Title: cspB (Cold shock protein CspB), Clostridioides difficile

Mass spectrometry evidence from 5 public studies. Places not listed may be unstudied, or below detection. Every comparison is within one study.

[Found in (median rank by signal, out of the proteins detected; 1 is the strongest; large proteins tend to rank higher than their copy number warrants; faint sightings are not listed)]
cultured cells	#21 of 1600 (3 studies, 2 to 41)
cultured cells (Clostridioides difficile with Agathobacter rectalis)	#83 of 1700 (1 study)

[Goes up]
co-culture with Bifidobacterium longum (separated by transwell membrane, 10 h) vs monoculture — Clostridioides difficile ATCC 9689 cells grown in RCM medium in a transwell bottom chamber — 4.4× (n=4)
spores vs vegetative cells — spores of Clostridioides difficile 630 vs vegetative cells of Clostridioides difficile 630 grown in culture — 3.2× (n=3)

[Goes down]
co-culture with Agathobacter rectalis vs mono-culture — Clostridioides difficile 630 grown anaerobically in mGAM medium — 1.5× (n=4)